# TADA2B, Transcriptional adapter 2-beta in Homo sapiens

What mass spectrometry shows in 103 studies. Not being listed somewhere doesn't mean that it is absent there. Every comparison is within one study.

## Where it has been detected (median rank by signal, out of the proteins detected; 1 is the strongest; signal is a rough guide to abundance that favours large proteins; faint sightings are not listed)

  transplanted colon organoids | #1100 of 4700 (1 study)
  iPSC-derived neural stem cells | #720 of 1500 (1 study)
  NT2-D1 cells | #1400 of 4800 (1 study)
  iPSC-derived neural stem cells (Homo sapiens with Dengue virus) | #800 of 1500 (1 study)
  iPSC-derived neural stem cells (Homo sapiens with Zika virus) | #830 of 1500 (1 study)
  blastocyst | #1800 of 5800 (1 study)
  colon goblet cells | #2000 of 6800 (1 study)
  OVCAR-3 cells | #2300 of 7300 (1 study)
  OV231 cells | #2500 of 7200 (1 study)
  OV81.2 cells | #2600 of 7200 (1 study)
  Ramos cells | #2900 of 6800 (1 study)
  AGS cells | #2600 of 5200 (2 studies, 2500 to 2600)
  KM12 cells | #3000 of 6700 (1 study)
  colon organoids | #3200 of 7500 (1 study)
  Flp-In T-REx 293 cells | #3500 of 8300 (1 study)
  PEO1 cells | #3100 of 6300 (1 study)
  granulosa cells | #2900 of 5700 (1 study)
  Merkel cell carcinoma xenograft tumor (Homo sapiens with Mus musculus) | #4000 of 11000 (1 study)
  cancer cell lines | #3300 of 7300 (1 study)
  U2OS cells | #3900 of 8700 (1 study)
  trophectoderm-like cells | #4100 of 8600 (1 study)
  prostate cancer cells | #4600 of 9600 (1 study)
  HaCaT cells | #4300 of 8400 (1 study)
  NCI-H660 cells | #4600 of 9500 (1 study)
  SH-SY5Y cells | #4700 of 9400 (3 studies, 4600 to 5800)
  HEK293T cells | #4100 of 7200 (7 studies, 2800 to 5600)
  H441 cells | #4400 of 7700 (2 studies, 4100 to 4700)
  D283 Med cells | #4900 of 9600 (1 study)
  PC-3 cells | #4800 of 9000 (1 study)
  RKO cells | #4400 of 7400 (1 study)
  iPSC-derived cardiomyocytes | #5400 of 11000 (1 study)
  iPSC-derived neurons | #4700 of 8200 (2 studies, 3900 to 5600)
  MCF10A cells | #4500 of 7300 (2 studies, 4300 to 4600)
  exocrine pancreas | #4300 of 6700 (1 study)
  Huh7 cells | #5100 of 9000 (4 studies, 4100 to 6200)
  CD34+ hematopoietic stem/progenitor cells | #4500 of 7000 (1 study)
  MV4-11 cells | #4400 of 6700 (3 studies, 2100 to 6600)
  TEX cells | #4400 of 6800 (1 study)
  HEK293 cells | #5000 of 8500 (6 studies, 2700 to 6400)
  HAP1 cells | #4600 of 7100 (1 study)
  MCF7 cells | #5000 of 8300 (5 studies, 4500 to 5600)
  HepG2 cells | #4900 of 8200 (6 studies, 3700 to 5700)
  HMC3 cells | #4900 of 8100 (2 studies, 4300 to 5600)
  pancreatic cancer cells | #4600 of 7000 (2 studies, 3900 to 5300)
  U937 cells | #4800 of 7300 (1 study)
  SUM159PT cells | #4700 of 6800 (2 studies, 4400 to 4900)
  A549 cells | #5000 of 7800 (2 studies, 4900 to 5100)
  JJN-3 cells | #5300 of 8400 (1 study)
  BE(2)-C cells | #5000 of 7400 (1 study)
  NCI-H929 cells | #5400 of 8500 (1 study)
  T-REx-293 cells | #5500 of 8900 (1 study)
  LNCaP cells | #5500 of 8800 (1 study)
  LS180 cells | #6200 of 11000 (1 study)
  OCI-Ly1 cells | #5400 of 7900 (1 study)
  A549 cells (Homo sapiens with Influenza A virus) | #5800 of 8800 (2 studies, 5400 to 6200)
  PSN1 cells | #5800 of 8900 (1 study)
  MDA-MB-468 cells | #6500 of 11000 (1 study)
  SW1463 cells | #5800 of 8600 (1 study)
  1321N1 cells | #6600 of 11000 (1 study)
  MIA PaCa-2 cells | #5900 of 8600 (1 study)
  cultured cancer cells | #5800 of 8300 (1 study)
  SNU-C5 cells (Homo sapiens with Escherichia coli) | #6100 of 9100 (1 study)
  HCT116 cells | #6800 of 11000 (1 study)
  SK-MEL-28 cells | #6900 of 11000 (1 study)

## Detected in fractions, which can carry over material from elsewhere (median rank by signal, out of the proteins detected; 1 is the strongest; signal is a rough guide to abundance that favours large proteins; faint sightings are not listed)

  HAP1 cells, nucleus | #560 of 2400 (1 study)

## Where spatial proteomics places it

  high-density nucleosol, including ribosome | HCC827 cells, MCF7 cells, NCI-H322 cells, U251 cells
  nucleus | NCI-H1975 cells, NCI-H2009 cells, NCI-H727 cells, HEK293 cells

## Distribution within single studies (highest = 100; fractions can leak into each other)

  fractions of neural stem cells: nucleus 100, whole 34, cytosol 27

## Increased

  22Rv1 prostate cancer cells vs benign RWPE-1 cells, both in MEM [human 22Rv1 prostate cancer cells vs human RWPE-1 benign prostate epithelial cells]: 2.2x (n=3)
  differentiated cells vs stem cells [differentiated epithelial cells of human colon organoids grown in vitro vs stem cells of human colon organoids grown in vitro]: 2x (n=3)
  cortical organoids (IDMA medium) vs undifferentiated iPSCs [10-week cortical organoids differentiated from human induced pluripotent stem cells vs human induced pluripotent stem cells (UCLiOO017-A-1 line)]: 1.6x (n=3)
  cycloheximide (100 µg/ml, 24 h) vs DMSO [human HEK293 cells]: 1.3x (n=3)
  doxycycline-induced SPG7 E409Q vs uninduced (DMSO) [human HEK cells with inducible His-tagged SPG7]: 1.5x (n=5)
  MLN4924 vs DMSO in complete medium [human HEK293T cells]: 2x (n=4)
  MERS-CoV infection (24 h) vs mock [human Huh7 hepatoma cells]: 2x (n=3)
  Ngn2-induced neurons (18 days) vs hiPSCs [human hiPSC-derived Ngn2-induced neurons vs human hiPSCs]: 2.2x (n=2)
  day 4 vs day 0 of neuronal differentiation [H9 human embryonic stem cells differentiating into induced neurons by NGN2 induction]: 1.3x (n=2)
  day 6 vs day 0 of neuronal differentiation [H9 human embryonic stem cells differentiating into induced neurons by NGN2 induction]: 1.4x (n=2)
  day 10 vs day 0 of neuronal differentiation [H9 human embryonic stem cells differentiating into induced neurons by NGN2 induction]: 1.4x (n=2)
  day 12 vs day 0 of neuronal differentiation [H9 human embryonic stem cells differentiating into induced neurons by NGN2 induction]: 1.5x (n=2)
  day 3 of neuronal differentiation vs undifferentiated iPSCs [human KOLF2.1J iPSCs differentiated into neurons in culture]: 1.9x (n=5)
  day 7 of neuronal differentiation vs undifferentiated iPSCs [human KOLF2.1J iPSCs differentiated into neurons in culture]: 2.1x (n=5)
  day 10 of neuronal differentiation vs undifferentiated iPSCs [human KOLF2.1J iPSCs differentiated into neurons in culture]: 1.7x (n=5)
  day 14 of neuronal differentiation vs undifferentiated iPSCs [human KOLF2.1J iPSCs differentiated into neurons in culture]: 2.6x (n=5); this study has 2 more such comparisons
  day 4 of differentiation vs day 0 iPSCs [human Ff-I01 iPSCs differentiated into hepatocyte-like cells in 2D culture]: 1.6x (n=2)
  day 7 of differentiation vs day 0 iPSCs [human Ff-I01 iPSCs differentiated into hepatocyte-like cells in 2D culture]: 1.8x (n=3)
  day 9 of differentiation vs day 0 iPSCs [human Ff-I01 iPSCs differentiated into hepatocyte-like cells in 2D culture]: 2.4x (n=3)
  day 11 of differentiation vs day 0 iPSCs [human Ff-I01 iPSCs differentiated into hepatocyte-like cells in 2D culture]: 2.5x (n=3); this study has 3 more such comparisons
  PRLX-93936 (500 nM, 10 h) vs DMSO [human PANC-1 pancreatic cancer cells]: 1.6x (n=3)
  500 nM brequinar (7 days) vs DMSO [human PaTu-8902 pancreatic cancer cells]: 1.4x (n=3)
  CTCF degradation by IAA (48 h) vs untreated [human SEM B-cell acute lymphoblastic leukemia cells carrying an auxin-inducible degron on CTCF]: 1.3x (n=3)
  500 nM decitabine vs untreated [human SKOV3-IP1 ovarian cancer cells]: quantified only in decitabine (n=3)

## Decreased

  tazemetostat vs DMSO, wild-type HIV-1 infection [human CD4+ T cells infected in vitro with wild-type HIV-1]: 2x (n=6)
  BRG1 knockout after 8 months vs early time point [human HCT116 colorectal cancer cells]: 1.6x (n=2)
  replicative senescent vs proliferative [NP-40-insoluble fraction of human IMR90 lung fibroblasts]: 1.6x (n=4)
  DMAG-17 (3 days) vs untreated [proliferative early-passage human IMR90 lung fibroblasts]: 1.8x (n=3)
  iPSC 201B7 vs parental dermal fibroblasts [human induced pluripotent stem cells 201B7 vs human dermal fibroblasts HDF1388 in culture]: 2.2x (n=3)
  RMC-7977 (168 h) vs DMSO [human PANC-1 pancreatic cancer cells]: 1.8x (n=3)
  MPP8 knockout vs non-targeting control [human SK-N-BE2 neuroblastoma cells expressing Cas9]: quantified only in NTC control (n=3)
  H2O2 (60 min) vs untreated [chromatin fraction of human U2OS cells]: 1.8x (n=4)

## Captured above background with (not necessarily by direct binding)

  guanidine-extracted ECM-enriched fraction vs tissue lysis buffer soluble fraction [engineered vascular tissues (fibrin-based 3D hydrogels) from primary human aortic smooth muscle cells, deglycosylated]: 9.7x (n=7)
  anti-IGF2BP3 pull-down vs control IgG, DMSO vehicle [anti-IGF2BP3 or control IgG immunoprecipitates from human HCT116 cells]: quantified only in IGF2BP3 DMSO (n=3)
  anti-IGF2BP3 pull-down vs control IgG, tunicamycin [anti-IGF2BP3 or control IgG immunoprecipitates from human HCT116 cells]: quantified only in IGF2BP3 tunicamycin (n=3)
  anti-IGF2BP3 pull-down with RNase wash vs control IgG, DMSO vehicle [anti-IGF2BP3 or control IgG immunoprecipitates from human HCT116 cells]: quantified only in IGF2BP3 DMSO RNase (n=3)

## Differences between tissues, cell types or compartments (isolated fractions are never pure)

  nucleus vs cytosol, resting cells [Homo sapiens CD4+ T cells]: 3.9x higher (n=3)
  nuclear vs cytoplasmic fraction, mock-infected [Homo sapiens foreskin fibroblasts]: 7.4x higher (n=3)
  nuclear fraction vs cytoplasmic fraction [Homo sapiens HEK293F cells]: quantified only in nucleus input (n=4)
  nucleus vs whole cell input [human neural stem cells]: 2.9x higher (n=4)
  nucleus vs cytosol [human neural stem cells]: 3.6x higher (n=4)